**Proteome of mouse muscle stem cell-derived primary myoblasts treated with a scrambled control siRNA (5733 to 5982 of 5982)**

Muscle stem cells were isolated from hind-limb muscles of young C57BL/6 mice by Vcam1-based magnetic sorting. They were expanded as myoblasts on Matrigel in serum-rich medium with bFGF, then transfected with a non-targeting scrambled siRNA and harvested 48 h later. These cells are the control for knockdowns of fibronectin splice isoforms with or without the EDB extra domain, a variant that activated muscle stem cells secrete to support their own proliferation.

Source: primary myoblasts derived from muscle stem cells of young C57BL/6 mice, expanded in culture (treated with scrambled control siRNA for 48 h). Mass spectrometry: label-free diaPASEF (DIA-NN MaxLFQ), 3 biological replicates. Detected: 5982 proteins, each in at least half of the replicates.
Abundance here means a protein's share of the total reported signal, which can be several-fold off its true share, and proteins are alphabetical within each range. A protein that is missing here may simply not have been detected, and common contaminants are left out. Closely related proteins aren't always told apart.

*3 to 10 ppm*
gene,protein name
2310061I04Rik,RIKEN cDNA 2310061I04 gene
2900026A02Rik,RIKEN cDNA 2900026A02 gene
Abca7,ATP-binding cassette sub-family A member 7
Abcc4,ATP-binding cassette sub-family C member 4
Abhd14a,Protein ABHD14A
Abl2,Tyrosine-protein kinase ABL2
Adck5,Uncharacterized aarF domain-containing protein kinase 5
Adnp2,Activity-dependent neuroprotector homeobox protein 2
Ankh,Mineralization regulator ANKH
Ankrd11,Ankyrin repeat domain-containing protein 11
Ankrd27,Ankyrin repeat domain-containing protein 27
Anks6,Ankyrin repeat and sterile alpha motif domain containing 6
Ap5b1,AP-5 complex subunit beta-1
Arhgap31,Rho GTPase-activating protein 31
Arhgef10,Rho guanine nucleotide exchange factor 10
Arid5b,AT-rich interaction domain 5B
Armc5,Armadillo repeat-containing protein 5
Asap2,"Arf-GAP with SH3 domain, ANK repeat and PH domain-containing protein 2"
Asb5,Ankyrin repeat and SOCS box protein 5
Aspm,Abnormal spindle-like microcephaly-associated protein homolog
Atat1,Alpha-tubulin N-acetyltransferase 1
Atf6b,Cyclic AMP-dependent transcription factor ATF-6 beta
Atf7,Cyclic AMP-dependent transcription factor ATF-7
Atg4a,Cysteine protease ATG4A
Atp1b1,Sodium/potassium-transporting ATPase subunit beta-1
Bach1,Transcription regulator protein BACH1
Birc2,Baculoviral IAP repeat-containing protein 2
Borcs6,BLOC-1-related complex subunit 6
Btbd1,BTB/POZ domain-containing protein 1
Capn7,Calpain-7
Ccdc59,Thyroid transcription factor 1-associated protein 26
Ccnl1,Cyclin-L1
Cd82,CD82 antigen
Cdt1,DNA replication factor Cdt1
Cenpk,Centromere protein K
Cenpm,Centromere protein M
Cenpq,Centromere protein Q
Cep192,Centrosomal protein 192
Cep63,Centrosomal protein of 63 kDa
Cep97,Centrosomal protein of 97 kDa
Cfap410,Cilia- and flagella-associated protein 410
Chd8,Chromodomain-helicase-DNA-binding protein 8
Clcn6,H(+)/Cl(-) exchange transporter 6
Cmtr2,Cap-specific mRNA (nucleoside-2'-O-)-methyltransferase 2
Cnep1r1,Nuclear envelope phosphatase-regulatory subunit 1
Cog6,Conserved oligomeric Golgi complex subunit 6
Cop1,E3 ubiquitin-protein ligase COP1
Coq8a,"Atypical kinase COQ8A, mitochondrial"
Cox16,"Cytochrome c oxidase assembly protein COX16 homolog, mitochondrial"
Dcaf10,DDB1- and CUL4-associated factor 10
Dop1a,Protein DOP1A
Dym,Dymeclin
E2f4,Transcription factor E2F4
Efemp2,EGF-containing fibulin-like extracellular matrix protein 2
Ehbp1,EH domain-binding protein 1
Epha4,Ephrin type-A receptor 4
Ercc1,DNA excision repair protein ERCC-1
Erp27,Endoplasmic reticulum resident protein 27
Exoc6,Exocyst complex component 6
Eya4,Protein phosphatase EYA4
Fabp7,"Fatty acid-binding protein, brain"
Fam13b,Protein FAM13B
Fam171a1,"Family with sequence similarity 171, member A1"
Fam171a2,Protein FAM171A2
Fbxo21,F-box only protein 21
Fbxo5,F-box only protein 5
Fbxw17,F-box and WD-40 domain protein 17
Fhip1a,FHF complex subunit HOOK-interacting protein 1A
Fhip1b,FHF complex subunit HOOK-interacting protein 1B
Foxp1,Forkhead box protein P1
Ggt7,Glutathione hydrolase 7
Gins1,DNA replication complex GINS protein PSF1
Gm42715,Snf2-related CREBBP activator protein
Gorab,RAB6-interacting golgin
Gpatch4,G patch domain-containing protein 4
Grb14,Growth factor receptor-bound protein 14
Gtf2ird1,General transcription factor II-I repeat domain-containing protein 1
Hmga1,High mobility group protein HMG-I/HMG-Y
Hook2,Protein Hook homolog 2
Hoxa11,Homeobox protein Hox-A11
Ice2,Little elongation complex subunit 2
Ift81,Intraflagellar transport protein 81 homolog
Iftap,Intraflagellar transport-associated protein
Igfbp7,Insulin-like growth factor-binding protein 7
Insr,Insulin receptor
Iqcb1,IQ calmodulin-binding motif-containing protein 1
Ireb2,Iron-responsive element-binding protein 2
Itpr2,"Inositol 1,4,5-trisphosphate-gated calcium channel ITPR2"
Itpripl1,"Inositol 1,4,5-trisphosphate receptor-interacting protein-like 1"
Kansl3,KAT8 regulatory NSL complex subunit 3
Kctd17,Potassium channel tetramerisation domain containing 17
Kdm5c,Lysine-specific demethylase 5C
Kif3c,Kinesin-like protein KIF3C
Lama2,Laminin subunit alpha-2
Lcmt2,tRNA wybutosine-synthesizing protein 4
Lhpp,Phospholysine phosphohistidine inorganic pyrophosphate phosphatase
Lrrc14,Leucine-rich repeat-containing protein 14
Lrrc8c,Volume-regulated anion channel subunit LRRC8C
Lrrk1,Leucine-rich repeat serine/threonine-protein kinase 1
Mageh1,Melanoma-associated antigen H1
Mapk11,Mitogen-activated protein kinase 11
Mblac1,Metallo-beta-lactamase domain-containing protein 1
Mettl6,tRNA N(3)-cytidine methyltransferase METTL6
Mief1,Mitochondrial dynamics protein MID51
Mknk1,MAP kinase-interacting serine/threonine-protein kinase 1
Mmachc,Cyanocobalamin reductase / alkylcobalamin dealkylase
Mmp2,72 kDa type IV collagenase
Mrpl52,Large ribosomal subunit protein mL52
Mrtfa,Myocardin-related transcription factor A
Mtfmt,"Methionyl-tRNA formyltransferase, mitochondrial"
Mtnap1,Mitochondrial nucleoid-associated protein 1
Mtrr,Methionine synthase reductase
Myom3,Myomesin-3
Nagpa,N-acetylglucosamine-1-phosphodiester alpha-N-acetylglucosaminidase
Nckipsd,NCK-interacting protein with SH3 domain
Neil1,Endonuclease 8-like 1
Nek1,Serine/threonine-protein kinase Nek1
Nek6,Serine/threonine-protein kinase Nek6
Neurl4,Neuralized-like protein 4
Nfat5,Nuclear factor of activated T-cells 5
Nrbf2,Nuclear receptor-binding factor 2
Nuf2,Kinetochore protein Nuf2
Ofd1,Centriole and centriolar satellite protein OFD1
Pcnx3,Pecanex-like protein 3
Pcyt2,Ethanolamine-phosphate cytidylyltransferase
Pde4d,"3',5'-cyclic-AMP phosphodiesterase 4D"
Pex1,Peroxisomal ATPase PEX1
Pex10,Peroxisome biogenesis factor 10
Pex6,Peroxisomal ATPase PEX6
Pgm2l1,"Glucose 1,6-bisphosphate synthase"
Phlpp1,PH domain leucine-rich repeat-containing protein phosphatase 1
Phyhd1,Phytanoyl-CoA dioxygenase domain-containing protein 1
Pibf1,Progesterone immunomodulatory binding factor 1
Pidd1,p53-induced death domain-containing protein 1
Pik3ca,"Phosphatidylinositol 4,5-bisphosphate 3-kinase catalytic subunit alpha isoform"
Plaur,Urokinase plasminogen activator surface receptor
Plxna2,Plexin-A2
Pmvk,Phosphomevalonate kinase
Pnisr,Arginine/serine-rich protein PNISR
Pomgnt1,"Protein O-linked-mannose beta-1,2-N-acetylglucosaminyltransferase 1"
Pomgnt2,"Protein O-linked-mannose beta-1,4-N-acetylglucosaminyltransferase 2"
Ppif,"Peptidyl-prolyl cis-trans isomerase F, mitochondrial"
Pptc7,Protein phosphatase PTC7 homolog
Prkd2,Serine/threonine-protein kinase D2
Prob1,Proline rich basic protein 1
Ptprg,Receptor-type tyrosine-protein phosphatase gamma
Pus7l,Pseudouridylate synthase PUS7L
Pyroxd1,Pyridine nucleotide-disulfide oxidoreductase domain-containing protein 1
Q3U6N9,UPF0488 protein C8orf33 homolog
Q5XFZ0,UPF0711 protein C18orf21 homolog
R3hcc1l,Coiled-coil domain-containing protein R3HCC1L
Rab28,Ras-related protein Rab-28
Rapgef6,Rap guanine nucleotide exchange factor (GEF) 6
Rbck1,RanBP-type and C3HC4-type zinc finger-containing protein 1
Rbis,Ribosomal biogenesis factor
Reln,Reelin
Rftn1,Raftlin
Rigi,Antiviral innate immune response receptor RIG-I
Rint1,RAD50-interacting protein 1
Rnf25,E3 ubiquitin-protein ligase RNF25
Rock1,Rho-associated protein kinase 1
Rogdi,Protein rogdi homolog
Rusc1,AP-4 complex accessory subunit RUSC1
Scai,Protein SCAI
Scyl3,Protein-associating with the carboxyl-terminal domain of ezrin
Secisbp2l,Selenocysteine insertion sequence-binding protein 2-like
Serpinb9,Leukocyte elastase inhibitor
Serpine2,Glia-derived nexin
Sesn2,Sestrin-2
Shcbp1,SHC SH2 domain-binding protein 1
Ski,Ski oncogene
Slc16a1,Monocarboxylate transporter 1
Slc25a30,"Solute carrier family 25, member 30"
Slc38a2,Sodium-coupled neutral amino acid symporter 2
Smg6,Telomerase-binding protein EST1A
Smn1,Survival motor neuron protein
Snx33,Sorting nexin-33
Sorbs1,Sorbin and SH3 domain containing 1
Sp3,Transcription factor Sp3
Spire1,Protein spire homolog 1
Sppl2b,Signal peptide peptidase-like 2B
Srr,Serine racemase
Stk11ip,Serine/threonine-protein kinase 11-interacting protein
Stxbp2,Syntaxin-binding protein 2
Stxbp5,Syntaxin-binding protein 5
Surf1,Surfeit locus protein 1
Tank,TRAF family member-associated NF-kappa-B activator
Tap1,Antigen peptide transporter 1
Tapbp,Tapasin
Tdp2,Tyrosyl-DNA phosphodiesterase 2
Thap11,THAP domain-containing protein 11
Thap12,52 kDa repressor of the inhibitor of the protein kinase
Tmem165,Putative divalent cation/proton antiporter TMEM165
Tnfrsf10b,Tumor necrosis factor receptor superfamily member 10B
Tprn,Taperin
Traf6,TNF receptor-associated factor 6
Trappc12,Trafficking protein particle complex subunit 12
Trappc14,Trafficking protein particle complex subunit 14
Trdmt1,tRNA (cytosine(38)-C(5))-methyltransferase
Trex1,Three-prime repair exonuclease 1
Trmt44,Probable tRNA (uracil-O(2)-)-methyltransferase
Tspan31,Tetraspanin-31
Ttc39c,Tetratricopeptide repeat protein 39C
Ttc7b,Tetratricopeptide repeat protein 7B
Tulp3,Tubby-related protein 3
Usp25,Ubiquitin carboxyl-terminal hydrolase 25
Usp32,Ubiquitin carboxyl-terminal hydrolase 32
Usp36,Ubiquitin carboxyl-terminal hydrolase 36
Uvssa,UV-stimulated scaffold protein A
Zc3h13,Zinc finger CCCH domain-containing protein 13
Zfp825,Zinc finger protein 825
Zmiz2,Zinc finger MIZ domain-containing protein 2
Znf277,Zinc finger protein 277
Znf281,Zinc finger protein 281
Znf574,Zinc finger protein 574
Znf618,Zinc finger protein 618
Znf668,Zinc finger protein 668
Znf771,Zinc finger protein 771
Znf827,Zinc finger protein 827
Zyg11b,Protein zyg-11 homolog B

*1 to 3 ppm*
gene name,name
Cacnb1,Voltage-dependent L-type calcium channel subunit beta-1
Ces2g,Carboxylic ester hydrolase
Chst2,Carbohydrate sulfotransferase 2
Erich1,Glutamate rich 1
Ghdc,GH3 domain-containing protein
Gna14,Guanine nucleotide-binding protein subunit alpha-14
Gramd1a,Protein Aster-A
Gzme,Granzyme E
Il18,Interleukin-18
Inpp4b,"Type II inositol 3,4-bisphosphate 4-phosphatase"
Kmt2b,Histone-lysine N-methyltransferase 2B
Kptn,KICSTOR complex protein kaptin
Lipt2,"Octanoyl-[acyl-carrier-protein]:protein N-octanoyltransferase LIPT2, mitochondrial"
Mbtps1,Membrane-bound transcription factor site-1 protease
Myo19,Unconventional myosin-XIX
Papolg,Poly(A) polymerase gamma
Pms2,Mismatch repair endonuclease PMS2
Ptp4a1,Protein tyrosine phosphatase type IVA 1
Ptprd,Receptor-type tyrosine-protein phosphatase delta
Rassf1,Ras association domain-containing protein 1
Rmdn2,Regulator of microtubule dynamics protein 2
Scap,Sterol regulatory element-binding protein cleavage-activating protein
Skp2,S-phase kinase-associated protein 2
Smyd3,Histone-lysine N-methyltransferase SMYD3
Tbc1d19,"TBC1 domain family, member 19"
Ttc38,Tetratricopeptide repeat protein 38
Ubn2,Ubinuclein-2
Zfp292,Zinc finger protein 292
Znf319,Zinc finger protein 319
Znf451,E3 SUMO-protein ligase ZNF451